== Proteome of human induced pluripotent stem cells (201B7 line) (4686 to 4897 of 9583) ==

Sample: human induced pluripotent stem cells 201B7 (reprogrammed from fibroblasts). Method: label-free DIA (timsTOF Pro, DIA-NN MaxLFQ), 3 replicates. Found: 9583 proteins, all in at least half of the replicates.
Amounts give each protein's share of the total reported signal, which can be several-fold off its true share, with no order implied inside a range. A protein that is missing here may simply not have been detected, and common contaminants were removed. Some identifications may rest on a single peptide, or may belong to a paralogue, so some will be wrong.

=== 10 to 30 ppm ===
- ABI3
- AFAP1
- ALG12
- ANK3
- ANKRD40
- ARHGAP19
- ATRIP
- B4GALT1
- BAG3
- BCL7C
- BIRC5
- BLZF1
- BOD1
- BRPF1
- BUD23
- C1orf174
- CAMSAP1
- CCDC14
- CCDC50
- CCDC88C
- CDCA5
- CENPK
- CEP41
- CERS6
- CIR1
- CLIP1
- COG1
- COL4A2
- COMMD6
- COMMD8
- CRLF3
- CRTC1
- CTDNEP1
- CUTC
- CYBA
- CYFIP2
- DAGLB
- DBR1
- DDX59
- DHRS7B
- DNAJC21
- DOCK6
- DPH1
- DROSHA
- DUS3L
- DZIP3
- ELAVL2
- ELP6
- EPN2
- ESCO1
- ESRP2
- ETV6
- FEM1B
- FREM2
- GAB1
- GALNS
- GALNT12
- GALNT9
- GCAT
- GDAP2
- GPAT4
- GPATCH8
- HAUS8
- HDAC7
- HECTD3
- HMGCR
- IDH3G
- IFITM1
- IFRD2
- IFT140
- IGF1R
- IKBKG
- INTS12
- INTS8
- IQCA1
- KCTD14
- KCTD15
- KCTD5
- KIDINS220
- KIF2A
- KIF3A
- KLF16
- L1CAM
- LCP1
- LIMD1
- MAU2
- MBTD1
- MED11
- MED17
- MED20
- METTL17
- MEX3C
- MIA2
- MICU1
- MINDY3
- MKRN1
- MRM1
- MRPL32
- MT-ND1
- MTM1
- MTMR9
- MTRES1
- MYO1D
- NADSYN1
- NAT14
- NBEA
- NDOR1
- NFRKB
- NKRF
- NPEPL1
- NR2C2AP
- NSMCE2
- NSUN4
- PAIP2
- PALLD
- PARP9
- PDP1
- PECR
- PEX6
- PHF10
- PI4K2A
- PI4KA
- PIAS2
- PIKFYVE
- PIP4P2
- PLA2G15
- PLCXD1
- PLEKHO2
- PMM1
- POFUT2
- PPIL3
- PPM1F
- PPP4R3B
- PREPL
- PRKX
- PROSER1
- PRR14L
- PSMB8
- PTP4A2
- QRSL1
- RAB2B
- RAD51
- RALGAPA1
- REXO1
- REXO4
- RINT1
- RMND1
- RPAP2
- RPP25
- RPTOR
- RPUSD3
- RRAS
- RSBN1L
- RTF2
- RTL8C
- SAMD1
- SBF1
- SCOC
- SEC14L4
- SETX
- SGO1
- SH3D19
- SH3KBP1
- SIPA1L1
- SLC27A4
- SLC7A11
- SLU7
- SMIM24
- SNUPN
- SPG7
- SPINDOC
- SRC
- SRPX
- SUN1
- SUOX
- TAF2
- TBC1D22A
- TENT4B
- THADA
- THAP12
- TICRR
- TIMM22
- TMEM177
- TMEM184C
- TMEM35B
- TMPPE
- TOLLIP
- TOM1
- TOPBP1
- TRIAP1
- TSC2
- TSEN54
- UACA
- UBE2L6
- UBE3C
- UBP1
- VAV2
- VMA22
- VPS13C
- VPS52
- WASHC2A
- WDCP
- WDFY2
- WWP2
- ZBTB9
- ZC3H14
- ZIC5
- ZMAT2
- ZNF121
- ZNF629
- ZNF691
- ZNHIT2